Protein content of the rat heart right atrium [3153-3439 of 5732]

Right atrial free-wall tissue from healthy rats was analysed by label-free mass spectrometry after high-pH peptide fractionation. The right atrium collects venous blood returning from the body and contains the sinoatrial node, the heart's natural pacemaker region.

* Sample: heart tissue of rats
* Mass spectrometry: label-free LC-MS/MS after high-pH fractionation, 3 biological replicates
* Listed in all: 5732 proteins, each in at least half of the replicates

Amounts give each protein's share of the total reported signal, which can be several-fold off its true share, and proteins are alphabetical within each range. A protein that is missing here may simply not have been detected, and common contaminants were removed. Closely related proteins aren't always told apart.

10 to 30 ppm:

| symbol | protein name |
| --- | --- |
| Abcc4 | ATP-binding cassette, subfamily C (CFTR/MRP), member 4 |
| Ablim1 | actin-binding LIM protein 1 |
| Acap2 | ArfGAP with coiled-coil, ankyrin repeat and PH domains 2 |
| Acat2l1 | similar to Ab2-076 |
| Adcy6 | adenylate cyclase 6 |
| Adhfe1 | alcohol dehydrogenase, iron containing, 1 |
| Adpgk | ADP-dependent glucokinase |
| Alg2 | ALG2, alpha-1,3/1,6-mannosyltransferase |
| Amacr | alpha-methylacyl-CoA racemase |
| Anapc2 | anaphase promoting complex subunit 2 |
| Ankrd17 | ankyrin repeat domain 17 |
| Ankrd28 | ankyrin repeat domain 28 |
| Arhgap10 | Rho GTPase activating protein 10 |
| Arhgef17 | Rho guanine nucleotide exchange factor (GEF) 17 |
| Arl2 | ADP-ribosylation factor-like 2 |
| Armc8 | armadillo repeat containing 8 |
| Armcx3 | Armadillo repeat-containing X-linked protein 3 |
| Arsb | Arylsulfatase B |
| Ate1 | arginyltransferase 1 |
| Atp2b4 | Plasma membrane calcium-transporting ATPase 4 |
| Babam1 | BRISC and BRCA1-A complex member 1 |
| Bcap29 | B-cell receptor-associated protein 29 |
| Bin1 | Myc box-dependent-interacting protein 1 |
| Bnip3 | BCL2/adenovirus E1B interacting protein 3 |
| C1qb | complement component 1, q subcomponent, B chain |
| C1qc | complement component 1, q subcomponent, C chain |
| Cadm3 | cell adhesion molecule 3 |
| Camsap1 | Calmodulin-regulated spectrin-associated protein 1 |
| Cbr3 | Carbonyl reductase [NADPH] 3 |
| Ccdc127 | coiled-coil domain containing 127 |
| Ccdc43 | coiled-coil domain containing 43 |
| Cdc37l1 | Hsp90 co-chaperone Cdc37-like 1 |
| Cdk16 | Cyclin-dependent kinase 16 |
| Cdk4 | cyclin-dependent kinase 4 |
| Cdk5 | cyclin-dependent kinase 5 |
| Cdk5rap1 | CDK5 regulatory subunit associated protein 1 |
| Cfp | complement factor properdin |
| Chkb | Choline/ethanolamine kinase |
| Chmp5 | Charged multivesicular body protein 5 |
| Clns1a | chloride channel, nucleotide-sensitive, 1A |
| Clptm1 | cleft lip and palate associated transmembrane protein 1 |
| Cnpy4 | canopy FGF signaling regulator 4 |
| Cog1 | component of oligomeric golgi complex 1 |
| Cog7 | component of oligomeric golgi complex 7 |
| Commd10 | COMM domain containing 10 |
| Coq10a | coenzyme Q10 homolog A (S. cerevisiae) |
| Coq8b | Atypical kinase COQ8B, mitochondrial |
| Cpn1 | Carboxypeptidase N catalytic chain |
| Creld1 | Protein disulfide isomerase Creld1 |
| Crocc | ciliary rootlet coiled-coil, rootletin |
| Crybg3 | beta-gamma crystallin domain containing 3 |
| Csnk2a2 | casein kinase 2, alpha prime polypeptide |
| Ctbp2 | C-terminal-binding protein 2 |
| Cul4b | cullin 4B |
| Cyp27a1 | cytochrome P450, family 27, subfamily a, polypeptide 1 |
| Cyp4b1 | Cytochrome P450 4B1 |
| Dcun1d2 | DCN1, defective in cullin neddylation 1, domain containing 2 |
| Ddc | dopa decarboxylase (aromatic L-amino acid decarboxylase) |
| Ddx23 | DEAD (Asp-Glu-Ala-Asp) box polypeptide 23 |
| Ddx46 | DEAD (Asp-Glu-Ala-Asp) box polypeptide 46 |
| Ddx58 | DEAD (Asp-Glu-Ala-Asp) box polypeptide 58 |
| Denr | density-regulated protein |
| Deptor | DEP domain containing MTOR-interacting protein |
| Dhrs7b | dehydrogenase/reductase (SDR family) member 7B |
| Dis3 | DIS3 exosome endoribonuclease and 3-5 exoribonuclease |
| Dnph1 | 5-hydroxymethyl-dUMP N-hydrolase |
| Dpagt1 | dolichyl-phosphate (UDP-N-acetylglucosamine) N-acetylglucosaminephosphotransferase 1 (GlcNAc-1-P transferase) |
| Dpysl5 | Dihydropyrimidinase-related protein 5 |
| Eif1ax | eukaryotic translation initiation factor 1A, X-linked |
| Eif2b3 | eukaryotic translation initiation factor 2B, subunit 3 |
| Eif2b4 | Translation initiation factor eIF2B subunit delta |
| Eif2b5 | Translation initiation factor eIF2B subunit epsilon |
| Eif4e3 | eukaryotic translation initiation factor 4E family member 3 |
| Elmo1 | engulfment and cell motility 1 |
| Emc8 | ER membrane protein complex subunit 8 |
| ENSRNOG00000027433 | aldo-keto reductase family 1, member B10 (aldose reductase) |
| ENSRNOG00000048324 | LPS-responsive vesicle trafficking, beach and anchor containing |
| ENSRNOG00000048425 | uncharacterized LOC691828 |
| Entpd2 | ectonucleoside triphosphate diphosphohydrolase 2 |
| Eri3 | ERI1 exoribonuclease family member 3 |
| Ewsr1 | RNA-binding protein EWS-like |
| Exoc4 | exocyst complex component 4 |
| F13b | coagulation factor XIII, B polypeptide |
| Fads3 | fatty acid desaturase 3 |
| Fam126a | family with sequence similarity 126, member A |
| Fbxo22 | F-box protein 22 |
| Fbxo30 | F-box only protein 30 |
| Fcho2 | FCH domain only 2 |
| Fdx1 | ferredoxin 1 |
| Fn3k | fructosamine 3 kinase |
| Fxn | frataxin |
| Gcat | glycine C-acetyltransferase (2-amino-3-ketobutyrate-coenzyme A ligase) |
| Ggh | Gamma-glutamyl hydrolase |
| Glipr2 | GLI pathogenesis-related 2 |
| Gmpr2 | guanosine monophosphate reductase 2 |
| Gnl1 | guanine nucleotide binding protein-like 1 |
| Gosr2 | golgi SNAP receptor complex member 2 |
| Gp1bb | glycoprotein Ib (platelet), beta polypeptide |
| Gpc6 | similar to Glypican-6 precursor |
| Gstm4 | Glutathione S-transferase Mu 4 |
| Gucy1a3 | guanylate cyclase 1, soluble, alpha 3 |
| Gucy1b1 | Guanylate cyclase soluble subunit beta-1 |
| H6pd | hexose-6-phosphate dehydrogenase (glucose 1-dehydrogenase) |
| Habp4 | Intracellular hyaluronan-binding protein 4 |
| Hdhd3 | haloacid dehalogenase-like hydrolase domain containing 3 |
| Hectd4 | HECT domain containing E3 ubiquitin protein ligase 4 |
| Herc2 | HECT and RLD domain containing E3 ubiquitin protein ligase 2 |
| Higd2a | HIG1 hypoxia inducible domain family, member 2A |
| Htt | huntingtin |
| Hypk | Huntingtin interacting protein K |
| Icoslg | inducible T-cell co-stimulator ligand |
| Igbp1 | Immunoglobulin-binding protein 1 |
| Il1rap | interleukin 1 receptor accessory protein |
| Impact | imprinted and ancient |
| Ina | internexin neuronal intermediate filament protein, alpha |
| Ints9 | integrator complex subunit 9 |
| Iqgap2 | IQ motif containing GTPase activating protein 2 |
| Irf2bp1 | interferon regulatory factor 2 binding protein 1 |
| Irf2bpl | interferon regulatory factor 2 binding protein-like |
| Kank1 | KN motif and ankyrin repeat domains 1 |
| Kif1bp | hypothetical protein LOC606294 |
| Kif2a | kinesin heavy chain member 2A |
| L1cam | L1 cell adhesion molecule |
| Lamtor5 | late endosomal/lysosomal adaptor, MAPK and MTOR activator 5 |
| Larp1 | La ribonucleoprotein domain family, member 1 |
| Lbh | limb bud and heart development |
| LOC690000 | similar to CG3740-PA |
| Lrrc14b | leucine rich repeat containing 14B |
| Lrrc57 | Leucine-rich repeat-containing protein 57 |
| Lrrn4 | leucine rich repeat neuronal 4 |
| Lsm5 | similar to LSM5 homolog, U6 small nuclear RNA associated |
| Lxn | Latexin |
| Map4k5 | mitogen-activated protein kinase kinase kinase kinase 5 |
| Masp1 | mannan-binding lectin serine peptidase 1 |
| Mbl1 | Mannose-binding protein A |
| Mcat | malonyl CoA:ACP acyltransferase (mitochondrial) |
| Mettl26 | Methyltransferase-like 26 |
| Mob2 | MOB kinase activator 2 |
| Mpdu1 | mannose-P-dolichol utilization defect 1 |
| Mrpl17 | Large ribosomal subunit protein bL17m |
| Mrpl18 | mitochondrial ribosomal protein L18 |
| Mrpl23 | mitochondrial ribosomal protein L23 |
| Mrpl32 | mitochondrial ribosomal protein L32 |
| Mrpl55 | mitochondrial ribosomal protein L55 |
| Mrps24 | mitochondrial ribosomal protein S24 |
| Mt-nd4 | NADH-ubiquinone oxidoreductase chain 4 |
| Mtmr2 | myotubularin related protein 2 |
| Mtx3 | metaxin 3 |
| Mul1 | mitochondrial E3 ubiquitin protein ligase 1 |
| Naa25 | N-alpha-acetyltransferase 25, NatB auxiliary subunit |
| Nars2 | asparaginyl-tRNA synthetase 2 (mitochondrial)(putative) |
| Ncstn | Nicastrin |
| Ndufa1 | NADH dehydrogenase (ubiquinone) 1 alpha subcomplex, 1 |
| Ndufaf5 | Arginine-hydroxylase NDUFAF5, mitochondrial |
| Ndufaf6 | NADH dehydrogenase (ubiquinone) complex I, assembly factor 6 |
| Nefl | Neurofilament light polypeptide |
| Nf1x | nuclear factor I/X (CCAAT-binding transcription factor) |
| Nfia | nuclear factor I/A |
| Nop56 | NOP56 ribonucleoprotein |
| Nqo1 | NAD(P)H dehydrogenase, quinone 1 |
| Nt5dc3 | 5-nucleotidase domain containing 3 |
| Nucks1 | nuclear casein kinase and cyclin-dependent kinase substrate 1 |
| Nudt16 | nudix (nucleoside diphosphate linked moiety X)-type motif 16 |
| Nup153 | nucleoporin 153 |
| Oma1 | OMA1 zinc metallopeptidase |
| Pard3b | par-3 family cell polarity regulator beta |
| Parp4 | poly (ADP-ribose) polymerase family, member 4 |
| Pcbp3 | poly(rC) binding protein 3 |
| Pcdh7 | protocadherin 7 |
| Pcyox1l | prenylcysteine oxidase 1 like |
| Pdcl3 | phosducin-like 3 |
| Pde2a | phosphodiesterase 2A, cGMP-stimulated |
| Pdlim7 | PDZ and LIM domain 7 |
| Pdpk1 | 3-phosphoinositide-dependent protein kinase 1 |
| Pds5a | PDS5, regulator of cohesion maintenance, homolog A (S. cerevisiae) |
| Pex14 | Peroxisomal membrane protein PEX14 |
| Pgrmc1 | Membrane-associated progesterone receptor component 1 |
| Pick1 | protein interacting with PRKCA 1 |
| Pik3r1 | phosphoinositide-3-kinase, regulatory subunit 1 (alpha) |
| Pik3r4 | Phosphoinositide 3-kinase regulatory subunit 4 |
| Pisd | phosphatidylserine decarboxylase |
| Pkig | protein kinase (cAMP-dependent, catalytic) inhibitor gamma |
| Pklr | Pyruvate kinase PKLR |
| Pkn1 | Serine/threonine-protein kinase N1 |
| Pkp4 | plakophilin 4 |
| Plbd1 | Phospholipase B-like 1 |
| Plcb3 | phospholipase C, beta 3 (phosphatidylinositol-specific) |
| Plcd3 | phospholipase C, delta 3 |
| Plin2 | perilipin 2 |
| Polr2g | DNA-directed RNA polymerase II subunit RPB7 |
| Ppbp | pro-platelet basic protein (chemokine (C-X-C motif) ligand 7) |
| Ppic | peptidylprolyl isomerase C |
| Ppm1l | protein phosphatase, Mg2+/Mn2+ dependent, 1L |
| Ppp1r21 | protein phosphatase 1, regulatory subunit 21 |
| Ppp6r2 | protein phosphatase 6, regulatory subunit 2 |
| Prkcd | protein kinase C, delta |
| Prnp | prion protein |
| Pspc1 | Paraspeckle component 1 |
| Psph | Phosphoserine phosphatase |
| Ptp4a2 | Protein tyrosine phosphatase type IVA 2 |
| Ptpn1 | Tyrosine-protein phosphatase non-receptor type 1 |
| Ptpn12 | protein tyrosine phosphatase, non-receptor type 12 |
| Ptpra | protein tyrosine phosphatase, receptor type, A |
| Qsox1 | Sulfhydryl oxidase 1 |
| Rab9a | Ras-related protein Rab-9A |
| Rad50 | RAD50 homolog (S. cerevisiae) |
| Raf1 | v-raf-leukemia viral oncogene 1 |
| Rasal2 | RAS protein activator like 2 |
| Rbms2 | RNA binding motif, single stranded interacting protein 2 |
| RGD1309995 | similar to CG13957-PA |
| RGD1311703 | similar to sid2057p |
| RGD1565784 |  |
| Rhoc | ras homolog family member C |
| Rilp | Rab interacting lysosomal protein |
| Rmdn3 | Regulator of microtubule dynamics protein 3 |
| Rnf14 | ring finger protein 14 |
| Rnf31 | ring finger protein 31 |
| RragB | Ras-related GTP-binding protein B |
| Rufy3 | RUN and FYVE domain containing 3 |
| S100a9 | S100 calcium binding protein A9 |
| Sacs | sacsin molecular chaperone |
| Samd9l | sterile alpha motif domain containing 9-like |
| Sardh | sarcosine dehydrogenase |
| Sart1 | U4/U6.U5 tri-snRNP-associated protein 1 |
| Scai | suppressor of cancer cell invasion |
| Scn5a | sodium channel, voltage-gated, type V, alpha subunit |
| Scyl1 | N-terminal kinase-like protein |
| Sdf2l1 | stromal cell-derived factor 2-like 1 |
| Sel1l | sel-1 suppressor of lin-12-like (C. elegans) |
| Sf3a2 | Splicing factor 3A subunit 2 |
| Sgce | sarcoglycan, epsilon |
| Slc12a2 | solute carrier family 12 (sodium/potassium/chloride transporter), member 2 |
| Slc25a1 | solute carrier family 25 (mitochondrial carrier, citrate transporter), member 1 |
| Slc25a22 | Mitochondrial glutamate carrier 1 |
| Slc9a1 | Sodium/hydrogen exchanger 1 |
| Slfn5 | schlafen family member 5 |
| Smap2 | small ArfGAP2 |
| Smyd5 | SMYD family member 5 |
| Snu13 | NHP2-like protein 1 |
| Snx4 | sorting nexin 4 |
| Sorbs3 | sorbin and SH3 domain containing 3 |
| Srsf10 | serine/arginine-rich splicing factor 10 |
| Stat2 | signal transducer and activator of transcription 2 |
| Stk10 | serine/threonine kinase 10 |
| Strip1 | striatin interacting protein 1 |
| Stx2 | syntaxin 2 |
| Stx5 | syntaxin 5 |
| Sumo1 | small ubiquitin-like modifier 1 |
| Syn1 | Synapsin-1 |
| Tbc1d13 | TBC1 domain family, member 13 |
| Tbk1 | TANK-binding kinase 1 |
| Timm22 | Mitochondrial import inner membrane translocase subunit Tim22 |
| Timm23 | translocase of inner mitochondrial membrane 23 homolog (yeast) |
| Tmed3 | transmembrane emp24 protein transport domain containing 3 |
| Tnik | TRAF2 and NCK interacting kinase |
| Tns3 | tensin 3 |
| Tomm20 | Mitochondrial import receptor subunit TOM20 homolog |
| Tpmt | thiopurine S-methyltransferase |
| Trappc13 | trafficking protein particle complex 13 |
| Triap1 | TP53-regulated inhibitor of apoptosis 1-like |
| Trip10 | thyroid hormone receptor interactor 10 |
| Ttc19 | Tetratricopeptide repeat protein 19, mitochondrial |
| Ttc7b | tetratricopeptide repeat domain 7B |
| Txnip | Thioredoxin-interacting protein |
| Ube2h | ubiquitin-conjugating enzyme E2H |
| Ube2r2 | ubiquitin-conjugating enzyme E2R 2 |
| Ube2v2 | ubiquitin-conjugating enzyme E2 variant 2 |
| Ube2z | Ubiquitin-conjugating enzyme E2 Z |
| Ubfd1 | ubiquitin family domain containing 1 |
| Ubr3 | ubiquitin protein ligase E3 component n-recognin 3 |
| Uros | uroporphyrinogen III synthase |
| Usp28 | Ubiquitin carboxyl-terminal hydrolase 28 |
| Vac14 | Protein VAC14 homolog |
| Vamp7 | Vesicle-associated membrane protein 7 |
| Vcpip1 | Deubiquitinating protein VCPIP1 |
| Vps16 | vacuolar protein sorting 16 homolog (S. cerevisiae) |
| Vta1 | vesicle (multivesicular body) trafficking 1 |
| Vwa1 | von Willebrand factor A domain-containing protein 1 |
| Wbp11 | WW domain-binding protein 11 |
| Wdr7 | WD repeat-containing protein 7 |
| Wdr82 | WD repeat domain 82 |
| Wdr92 | WD repeat domain 92 |
| Wls | Protein wntless homolog |
| Yipf3 | Protein YIPF3 |
| Zc2hc1a | zinc finger, C2HC-type containing 1A |
| Zfr | zinc finger RNA binding protein |
| Zmpste24 | zinc metallopeptidase STE24 |